Title: SUCLA2 Succinate--CoA ligase, Canis lupus [F1PPC7]

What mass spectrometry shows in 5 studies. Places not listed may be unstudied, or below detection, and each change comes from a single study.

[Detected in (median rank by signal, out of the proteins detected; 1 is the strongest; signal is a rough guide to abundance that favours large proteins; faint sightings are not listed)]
MDCK cells (Canis lupus familiaris with Influenza A virus)	no. 340 of 1300 (1 study)
SI-6 cells (Canis lupus familiaris with Influenza A virus)	no. 380 of 1300 (1 study)
mammary tumor	no. 1200 of 2000 (1 study)
endothelial colony-forming cells	no. 2500 of 7200 (1 study)

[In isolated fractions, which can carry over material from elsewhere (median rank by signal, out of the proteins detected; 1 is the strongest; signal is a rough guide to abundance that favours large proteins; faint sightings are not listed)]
jejunum, mucus	no. 560 of 3500 (1 study)
proximal colon, mucus	no. 540 of 3200 (1 study)
duodenum, mucus	no. 560 of 3300 (1 study)
distal colon, mucus	no. 700 of 3600 (1 study)
ileum, mucus	no. 720 of 3100 (1 study)

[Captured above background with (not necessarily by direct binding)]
anti-GFP pull-downs from MDCK-C7 cells expressing tagged human claudins or GFP; claudin 10b pull-down vs GFP alone: 2.6× (n=4)